== INSR Tyrosine-protein kinase receptor in Gallus gallus ==

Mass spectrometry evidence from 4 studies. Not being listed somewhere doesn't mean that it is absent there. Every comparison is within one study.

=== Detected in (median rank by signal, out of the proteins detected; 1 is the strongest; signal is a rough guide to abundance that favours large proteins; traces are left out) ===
• brain; rank 2800 of 6300 (1 study)
• chondrogenic micromass culture; rank 3000 of 5900 (1 study)
• midbrain; rank 3900 of 5800 (1 study)

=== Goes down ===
• day 6 vs day 1 of chondrogenic culture, in chondrogenic micromass cultures from chicken embryonic limb bud chondroprogenitor cells: 2-fold (n=3)

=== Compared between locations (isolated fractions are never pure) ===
• migrasomes (collagen) vs cell body, in Gallus gallus embryo cells: 2.5-fold higher (n=3)